# Chlamydomonas reinhardtii CHLRE_02g142266v5 CYP97A5

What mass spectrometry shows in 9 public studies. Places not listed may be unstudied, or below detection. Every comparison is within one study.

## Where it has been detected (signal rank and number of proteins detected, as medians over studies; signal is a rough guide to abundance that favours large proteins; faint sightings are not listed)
• cultured cells — no. 1300 of 3200 (8 studies, middle half 1100 to 1700)

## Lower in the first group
• Chlamydomonas reinhardtii CC-4349 cells grown photoautotrophically; very low CO2 (24 h) vs high CO2, in wild type: 6.7× (n=6)
• Chlamydomonas reinhardtii CC-4349 cells grown photoautotrophically; very low CO2 (24 h) vs high CO2, in CP12 deletion mutant: 4.2× (n=6)

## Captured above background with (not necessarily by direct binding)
• anti-HA pull-downs of plastid ribosomes (uL5c-HA) from Chlamydomonas reinhardtii CC-1690 cells vs anti-HA pull-downs from Chlamydomonas reinhardtii CC-1690 cells without HA-tagged protein; uL5c-HA pull-down vs untagged control, both after 15 min at 40 °C: quantified only in L5-HA 15 min heat (n=3)